## Slc6a7 Sodium-dependent proline transporter, Mus musculus

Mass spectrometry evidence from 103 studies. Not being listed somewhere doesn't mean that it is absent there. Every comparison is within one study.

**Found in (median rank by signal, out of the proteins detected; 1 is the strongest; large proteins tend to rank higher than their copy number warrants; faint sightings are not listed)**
• hypothalamus — no. 1500 of 6200 (6 studies, 960 to 2600)
• mixed forebrain culture — no. 1100 of 3300 (1 study)
• hippocampus — no. 1800 of 4500 (35 studies, middle half 1300 to 2100)
• striatum — no. 2200 of 5700 (5 studies, 1700 to 4700)
• cortex — no. 2200 of 5400 (2 studies, 2100 to 2300)
• cerebral cortex — no. 2100 of 5000 (11 studies, middle half 1800 to 2800)
• brain — no. 2600 of 6000 (29 studies, middle half 1900 to 3400)
• medial prefrontal cortex — no. 1700 of 2400 (1 study)
• nucleus accumbens — no. 2800 of 5400 (1 study)
• hippocampal neurons — no. 3500 of 8000 (1 study)
• prefrontal cortex — no. 3100 of 5600 (4 studies, 2600 to 4200)
• hippocampal CA pyramidal cell layer — no. 2600 of 3800 (1 study)
• primary neurons — no. 4300 of 9200 (1 study)
• thalamus — no. 4300 of 8800 (1 study)
• retina — no. 4600 of 7500 (2 studies, 4500 to 4600)
• hippocampal graft (Homo sapiens with Mus musculus) — no. 4800 of 7600 (1 study)

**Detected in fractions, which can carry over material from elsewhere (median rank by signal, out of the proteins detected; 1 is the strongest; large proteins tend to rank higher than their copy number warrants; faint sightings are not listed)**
• brain, extracellular vesicles — no. 380 of 2100 (3 studies, 350 to 600)
• hippocampus, synaptosomes — no. 1000 of 8100 (1 study)
• striatum synaptosomes, synaptosomes — no. 690 of 2500 (1 study)
• cerebral cortex, synaptosomes — no. 1400 of 8100 (1 study)
• hippocampus, cytosol — no. 1500 of 7800 (1 study)
• cerebral cortex, synaptoneurosomes — no. 1900 of 8600 (1 study)
• striatum, synaptosomes — no. 2000 of 7800 (1 study)
• cerebral cortex, cytosol — no. 2000 of 8200 (1 study)

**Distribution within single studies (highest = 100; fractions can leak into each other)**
• brain 100, kidney 15, liver 14
• hippocampus 100, cerebral cortex 85, cerebellum 29
• brain 100, liver 18, kidney 16

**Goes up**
• CD11b-positive microglia isolated from cerebrum of mice | APP NL-G-F knock-in vs wild type, 12 months old | quantified only in APP-KI 12 mo (n=3)

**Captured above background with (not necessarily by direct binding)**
• streptavidin pull-downs of biotinylated proteins from isolated cortical blood vessels of adult mice with astrocyte-specific AAV expression | astrocyte TurboID endfoot pull-down vs tdTomato control pull-down, both PBS-injected | quantified only in TurboID PBS (n=3)
• streptavidin pull-downs from brainstem of adult mice | TH-Cre;Rosa26-TurboID biotinylated-protein pull-down vs wild-type without TurboID | quantified only in TurboID mice (n=3)

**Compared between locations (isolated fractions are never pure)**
• Mus musculus | isolated brain endothelial cells vs full brain tissue | quantified only in Full brain (n=4)
• Mus musculus | dorsal spinal cord vs dorsal root ganglia | quantified only in Spinal cord (n=6)
• Mus musculus | hippocampus vs cerebral cortex | 1.5-fold higher (n=16)
• Mus musculus | kidney vs brain | 6.7-fold lower (n=2)
• Mus musculus | kidney vs brain | 6.4-fold lower (n=2)
• Mus musculus | liver vs brain | 7.3-fold lower (n=2)
• Mus musculus | liver vs brain | 5.6-fold lower (n=2)